ACE2 (Angiotensin-converting enzyme 2) in Felis catus

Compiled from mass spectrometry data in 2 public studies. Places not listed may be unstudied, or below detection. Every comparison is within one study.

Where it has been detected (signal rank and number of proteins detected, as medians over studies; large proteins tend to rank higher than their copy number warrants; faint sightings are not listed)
• urine — rank 24 of 200 (1 study)
• renal cortex — rank 220 of 2600 (1 study)
• renal medulla — rank 410 of 2400 (1 study)